# PF3D7_0613100 Dolichol phosphate-mannose biosynthesis regulatory protein, Plasmodium falciparum

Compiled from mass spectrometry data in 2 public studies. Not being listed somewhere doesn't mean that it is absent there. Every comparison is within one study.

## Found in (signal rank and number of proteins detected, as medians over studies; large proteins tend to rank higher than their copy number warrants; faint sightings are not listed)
- asexual blood stage (Plasmodium falciparum with Homo sapiens)  rank 2600 of 5900 (1 study)

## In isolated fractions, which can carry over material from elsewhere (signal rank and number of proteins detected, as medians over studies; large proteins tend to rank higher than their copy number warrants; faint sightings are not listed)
- gametocytes, 25-35% sucrose fraction  rank 140 of 1600 (1 study)
- gametocytes, 45-60% sucrose fraction  rank 190 of 1700 (1 study)
- gametocytes, 35-45% sucrose fraction  rank 210 of 1700 (1 study)